**CE 20:5**

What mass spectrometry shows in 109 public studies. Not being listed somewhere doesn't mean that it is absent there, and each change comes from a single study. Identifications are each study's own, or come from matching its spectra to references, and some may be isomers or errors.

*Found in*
blood plasma (Homo sapiens)  24 studies
blood plasma (Mus musculus)  10 studies
liver (Mus musculus)  8 studies
blood serum (Homo sapiens)  5 studies
feces (Homo sapiens)  5 studies
kidney (Mus musculus)  3 studies
blood plasma (Rattus norvegicus)  3 studies
breast cancer cell lines (Homo sapiens)  2 studies
kidney cancer cell lines (Homo sapiens)  2 studies
liver cancer cell lines (Homo sapiens)  2 studies
prostate cancer cell lines (Homo sapiens)  2 studies
stomach cancer cell lines (Homo sapiens)  2 studies
thyroid cancer cells (Homo sapiens)  2 studies
urinary tract cancer cells (Homo sapiens)  2 studies
HEK293 cells (Homo sapiens)  2 studies
heart (Mus musculus)  2 studies
brain (Mus musculus)  2 studies
retina (Mus musculus)  2 studies
sciatic nerve (Mus musculus)  2 studies
blood serum (Mus musculus)  2 studies
olfactory bulb (Mus musculus)  2 studies
cerebral cortex (Mus musculus)  2 studies
feces (microbial community with Homo sapiens)  2 studies
eggs (Aedes albopictus)  1 study
blood plasma (Bos taurus)  1 study
follicular fluid (Bos taurus)  1 study
blood serum (Bos taurus)  1 study
duodenum (Canis lupus familiaris)  1 study
ileum (Canis lupus familiaris)  1 study
blood plasma (Canis lupus familiaris)  1 study
17CM98 cells (Canis lupus familiaris)  1 study
Abram cells (Canis lupus familiaris)  1 study
Angus cells (Canis lupus familiaris)  1 study
Bliley cells (Canis lupus familiaris)  1 study
C2 cells (Canis lupus familiaris)  1 study
CML6M cells (Canis lupus familiaris)  1 study
CMT12 cells (Canis lupus familiaris)  1 study
CMT27 cells (Canis lupus familiaris)  1 study
CTAC cells (Canis lupus familiaris)  1 study
D17 cells (Canis lupus familiaris)  1 study
DH82 cells (Canis lupus familiaris)  1 study
Den-HSA cells (Canis lupus familiaris)  1 study
Gracie cells (Canis lupus familiaris)  1 study
HMPOS cells (Canis lupus familiaris)  1 study
Kinsey cells (Canis lupus familiaris)  1 study
OS24 cells (Canis lupus familiaris)  1 study
OSA8 cells (Canis lupus familiaris)  1 study
SB cells (Canis lupus familiaris)  1 study
Tyler1 cells (Canis lupus familiaris)  1 study
autonomic ganglia cancer cell lines (Homo sapiens)  1 study
biliary tract cancer cell lines (Homo sapiens)  1 study
bone cancer cell lines (Homo sapiens)  1 study
central nervous system cancer cell lines (Homo sapiens)  1 study
endometrium cancer cell lines (Homo sapiens)  1 study
haematopoietic and lymphoid cancer cell lines (Homo sapiens)  1 study
large intestine cancer cell lines (Homo sapiens)  1 study
lung cancer cell lines (Homo sapiens)  1 study
esophagus cancer cell lines (Homo sapiens)  1 study
ovary cancer cell lines (Homo sapiens)  1 study
pancreas cancer cell lines (Homo sapiens)  1 study
pleura cancer cell lines (Homo sapiens)  1 study
salivary gland cancer cell lines (Homo sapiens)  1 study
skin cancer cell lines (Homo sapiens)  1 study
soft tissue cancer cell lines (Homo sapiens)  1 study
upper aerodigestive tract cancer cell lines (Homo sapiens)  1 study
GSC 8-11 cells (Homo sapiens)  1 study
pancreatic cyst fluid (Homo sapiens)  1 study
skeletal muscle (Homo sapiens)  1 study
muscle (Homo sapiens)  1 study
Ewing sarcoma cell lines (Homo sapiens)  1 study
T-cell lymphoma cell lines (Homo sapiens)  1 study
bile duct cancer cell lines (Homo sapiens)  1 study
chondrosarcoma cell lines (Homo sapiens)  1 study
colorectal cancer cell lines (Homo sapiens)  1 study
endometrial cancer cell lines (Homo sapiens)  1 study
esophageal cancer cell lines (Homo sapiens)  1 study
giant cell tumor cells (Homo sapiens)  1 study
glioma cells (Homo sapiens)  1 study
NSCLC cell lines (Homo sapiens)  1 study
small cell lung cancer cells (Homo sapiens)  1 study
Burkitt lymphoma cell lines (Homo sapiens)  1 study
Hodgkin lymphoma cell lines (Homo sapiens)  1 study
medulloblastoma cell lines (Homo sapiens)  1 study
melanoma cell lines (Homo sapiens)  1 study
mesothelioma cell lines (Homo sapiens)  1 study
multiple myeloma cells (Homo sapiens)  1 study
neuroblastoma cell lines (Homo sapiens)  1 study
osteosarcoma cell lines (Homo sapiens)  1 study
ovarian cancer cell lines (Homo sapiens)  1 study
pancreatic cancer cell lines (Homo sapiens)  1 study
soft tissue sarcoma cells (Homo sapiens)  1 study
upper aerodigestive cancer cells (Homo sapiens)  1 study
K562 cells (Homo sapiens)  1 study
tongue (Homo sapiens)  1 study
liver (Homo sapiens)  1 study
prostate (Homo sapiens)  1 study
bone (Homo sapiens)  1 study
HEK293T cells (Homo sapiens)  1 study
thyroid (Homo sapiens)  1 study
A375 cells (Homo sapiens)  1 study
umbilical cord blood plasma (Homo sapiens)  1 study
aortic valve (Homo sapiens)  1 study
MCF-7 cells (Homo sapiens)  1 study
T-47D cells (Homo sapiens)  1 study
A549 cells (Homo sapiens)  1 study
MIA PaCa-2 cells (Homo sapiens)  1 study
iPSC-derived microglia (Homo sapiens)  1 study
blood (Homo sapiens)  1 study
HT-1080 cells (Homo sapiens)  1 study
juvenile whole animal (Metacarcinus magister)  1 study
C2C12 cells (Mus musculus)  1 study
adrenal gland (Mus musculus)  1 study
eye (Mus musculus)  1 study
feces (Mus musculus)  1 study
skeletal muscle (Mus musculus)  1 study
small intestine (Mus musculus)  1 study
testis (Mus musculus)  1 study
dorsal root ganglion (Mus musculus)  1 study
macrophages (Mus musculus)  1 study
cecal contents (Mus musculus)  1 study
bone marrow-derived macrophages (Mus musculus)  1 study
lung airways (Mus musculus)  1 study
cerebellum (Mus musculus)  1 study
hippocampus (Mus musculus)  1 study
hypothalamus (Mus musculus)  1 study
medulla (Mus musculus)  1 study
midbrain (Mus musculus)  1 study
pons (Mus musculus)  1 study
thalamus (Mus musculus)  1 study
basal ganglia (Mus musculus)  1 study
ear skin (Mus musculus)  1 study
bone marrow myeloid cells (Mus musculus)  1 study
heart ventricle (Mus musculus)  1 study
liver tumor (Mus musculus)  1 study
CD4+ T cells (Mus musculus)  1 study
cortex (Mus musculus)  1 study
white adipose tissue (Myotis lucifugus)  1 study
supraspinatus muscle (Rattus norvegicus)  1 study
distal colon (Rattus norvegicus)  1 study
colon (Rattus norvegicus)  1 study
intestinal neoplasm (Rattus norvegicus)  1 study
blood serum (Rattus norvegicus)  1 study
kidney (Rattus norvegicus)  1 study
lung (Rattus norvegicus)  1 study
liver (Rattus norvegicus)  1 study
cultured cells (Trypanosoma brucei brucei)  1 study

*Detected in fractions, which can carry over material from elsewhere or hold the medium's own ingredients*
blood plasma, HDL (Homo sapiens)  1 study
SH-SY5Y cells, endolysosomes (Homo sapiens)  1 study
frontal cortex, extracellular vesicles (Homo sapiens)  1 study
blood plasma, lipoprotein fractions (Mus musculus)  1 study
kidney cortex, mitochondria (Rattus norvegicus)  1 study

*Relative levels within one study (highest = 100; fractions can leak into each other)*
Mus musculus: olfactory bulb 100, thalamus 35, hippocampus 16, basal ganglia 16, down to pons 12

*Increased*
fibrotic vs mildly diseased section — tricuspid aortic valve tissue from female patients with fibro-calcific aortic valve disease — 5.3x (n=6)
calcific vs mildly diseased section — tricuspid aortic valve tissue from female patients with fibro-calcific aortic valve disease — 4.8x (n=6)
calcific vs mildly diseased section — tricuspid aortic valve tissue from male patients with fibro-calcific aortic valve disease — 1.9x (n=8)
calcific vs mildly diseased section — bicuspid aortic valve tissue from female patients with fibro-calcific aortic valve disease — 4.1x (n=4)
calcific vs mildly diseased section — bicuspid aortic valve tissue from male patients with fibro-calcific aortic valve disease — 5x (n=4)
high-fat diet vs control diet, at 24 weeks — blood plasma of male C57BL/6 mice — 1.7x (n=8)
swim training (4 weeks) vs non-swimming — blood plasma of adult male FVB/N mice — 2.2x (n=6)
prednisolone (3 days) vs before treatment — blood plasma of fasted adult Beagle dogs in the prednisolone study — 2.8x (n=8)
long-chain triglyceride ketogenic diet vs control diet — plasma of mice bearing WM3311 human melanoma xenografts — 2x (n=10)
LCT-MCT ketogenic diet vs control diet — plasma of mice bearing WM3311 human melanoma xenografts — 2x (n=10)
long-chain triglyceride ketogenic diet vs control diet — plasma of mice bearing WM47 human melanoma xenografts — 2.5x (n=7)
LCT-MCT ketogenic diet vs control diet — plasma of mice bearing WM47 human melanoma xenografts — 2.3x (n=7)
myriocin vs no myriocin, both on trans-unsaturated high-fat diet — blood plasma of Ldlr-/- mice fed a high-fat diet enriched in trans unsaturated fatty acids — 3.1x (n=10)
high-fat diet vs chow diet, both with plain water — serum of adult male C57BL/6 mice — 2.7x (n=11)
acetylated LDL preload vs untreated — bone marrow-derived macrophages from male C57BL/6J mice — 330x (n=4)
TLR3 ligand (48 h) vs untreated — bone marrow-derived macrophages from male C57BL/6J mice — 13x (n=4)
TLR4 ligand (48 h) vs untreated — bone marrow-derived macrophages from male C57BL/6J mice — 5.8x (n=4)
TLR3 ligand (48 h) vs no ligand, both preloaded with acetylated LDL — bone marrow-derived macrophages from male C57BL/6J mice — 1.6x (n=4)
TLR3 ligand (24 h) vs untreated — bone marrow-derived macrophages differentiated in culture from C57BL/6J mice — 6.7x (n=4)
TLR4 ligand (24 h) vs untreated — bone marrow-derived macrophages differentiated in culture from C57BL/6J mice — 2.7x (n=4)
TLR7 ligand (24 h) vs untreated — bone marrow-derived macrophages differentiated in culture from C57BL/6J mice — 1.6x (n=4)
TLR9 ligand (24 h) vs untreated — bone marrow-derived macrophages differentiated in culture from C57BL/6J mice — 1.7x (n=4); this study has 3 more such comparisons
TLR3 ligand (48 h) vs untreated, TRIF knockout — bone marrow-derived macrophages from C57BL/6J mice — 1.9x (n=4)
TLR3 ligand (48 h) vs untreated — bone marrow-derived macrophages from C57BL/6J mice — 16x (n=4)
TLR4 ligand (48 h) vs untreated — bone marrow-derived macrophages from C57BL/6J mice — 2.1x (n=4)
TLR4 ligand (48 h) vs untreated, in MyD88 knockout — bone marrow-derived macrophages from C57BL/6J mice — 1.9x (n=4)
interferon-gamma vs untreated — bone marrow-derived macrophages from C57BL/6J mice, wild-type — 2.2x (n=4)
TLR3 ligand vs untreated — bone marrow-derived macrophages from C57BL/6J mice, wild-type — 6.9x (n=4)
TLR4 ligand vs untreated — bone marrow-derived macrophages from C57BL/6J mice, wild-type — 1.8x (n=4)
TLR4 ligand plus interferon-gamma vs untreated — bone marrow-derived macrophages from C57BL/6J mice, wild-type — 3.3x (n=4)
Fads2 knockout vs wild type — brain of 8-10 week old male C57BL/6J mice — 2.1x (n=3)
exclusive enteral nutrition diet vs omnivore diet — stool of healthy adult volunteers — 3x (n=10)
infarct region 24 h after ischemia/reperfusion vs sham control — left ventricle heart tissue of mice — 6x (n=6)
infarct region 3 days after ischemia/reperfusion vs sham control — left ventricle heart tissue of mice — 7.4x (n=6)
infarct region 7 days after ischemia/reperfusion vs sham control — left ventricle heart tissue of mice — 2.4x (n=6)
border region 24 h after ischemia/reperfusion vs sham control — left ventricle heart tissue of mice — 3.4x (n=6)
border region 3 days after ischemia/reperfusion vs sham control — left ventricle heart tissue of mice — 6.8x (n=6)
chronic 10% CCl4 vs olive oil control — liver of adult male mice — 1.9x (n=6)
TgLC (tamoxifen-induced LIF) vs TgL control, both fasted — liver of TgL and TgLC transgenic mice injected with tamoxifen — 6.8x (n=8)
giredestrant plus palbociclib (7 days) vs DMSO — human MCF-7 breast cancer cells — 2x (n=4)
palbociclib (200 nM, 7 days) vs DMSO — human T-47D breast cancer cells — 1.9x (n=4)
giredestrant plus palbociclib (7 days) vs DMSO — human T-47D breast cancer cells — 3.5x (n=4)

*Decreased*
db/db diabetic vs db/m control — blood plasma of mice — 3.3x (n=5)
diet reversal to 10% fat vs continued high-fat diet, at 24 weeks — blood plasma of male C57BL/6 mice — 1.8x (n=8)
high-fat diet with placebo vs chow diet — plasma of C57BL/6J mice from Jackson Laboratory — 5.8x (n=3)
high-fat diet with placebo vs chow diet — plasma of 129S1/SvImJ mice from Jackson Laboratory — 8.4x (n=4)
high-fat diet with placebo vs chow diet — plasma of 129S6/SvEvTac mice from Taconic Farms — 8.6x (n=4)
lauric acid-rich diet vs normal chow, both with vehicle — plasma of female mice with experimental autoimmune encephalomyelitis — 3.3x (n=9)
after meal vs before meal, control low-fat diet — blood plasma of rats fed a low-fat control diet — 1.6x (n=10)
high-fat diet vs low-fat control diet, before meal — blood plasma of rats fed a high-fat diet vs blood plasma of rats fed a low-fat control diet — 4.7x (n=10)
high-fat diet vs low-fat control diet, after meal — blood plasma of rats fed a high-fat diet vs blood plasma of rats fed a low-fat control diet — 3.9x (n=10)
trans vs cis unsaturated high-fat diet — blood plasma of Ldlr-/- mice fed a high-fat diet enriched in trans unsaturated fatty acids vs blood plasma of Ldlr-/- mice fed a high-fat diet enriched in cis unsaturated fatty acids — 4x (n=10)
alkylglycerol diet vs standard chow, in dilated cardiomyopathy — blood plasma of 26-week-old female mice — 1.9x (n=7)
alkylglycerol diet vs standard chow, in non-transgenic mice — blood plasma of 26-week-old female mice — 3x (n=11)
streptozotocin-induced diabetes (16 weeks) vs non-diabetic vehicle — blood plasma of adult male FVB/NJ mice — 5.1x (n=6)
diabetic kidney disease vs healthy control — blood plasma of adult human donors — 2.1x (n=15)
high fat diet vs control diet, in Chchd10 S55L mutant mice — serum of 250-day-old female mice — 3x (n=6)
TLR2 ligand (48 h) vs untreated — bone marrow-derived macrophages from male C57BL/6J mice — 1.5x (n=4)
TLR4 ligand vs untreated, in IFNAR knockout cells — bone marrow-derived macrophages from C57BL/6J mice, IFNAR knockout — 2.4x (n=4)
high-fat diet (placebo water) vs chow diet — cecal contents of 129S1/SvImJ mice — 31x (n=4)
border region 3 h after ischemia/reperfusion vs sham control — left ventricle heart tissue of mice — 2.3x (n=6)
1000 nM methotrexate (24 h) vs vehicle — human K562 cells — 2.9x (n=10)
giredestrant (1 nM, 7 days) vs DMSO — human T-47D breast cancer cells — 1.8x (n=4)
caPI3K transgene (homozygous) vs non-transgenic, females — ventricles of approximately 20-week-old female FVB/N mice — 1.7x (n=12)
caPI3K transgene (heterozygous) vs non-transgenic, females — ventricles of approximately 20-week-old female FVB/N mice — 2.1x (n=9)

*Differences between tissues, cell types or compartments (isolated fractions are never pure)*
infarct vs remote region 3 days after ischemia/reperfusion — left ventricle heart tissue of mice — 3x higher (n=6)
liver vs pancreas cancer cell lines — Homo sapiens — 1.5x lower (n=25)
olfactory bulb vs cerebral cortex — brain regions of 92-week-old wild-type C57BL/6N mice — 5.5x higher (n=15)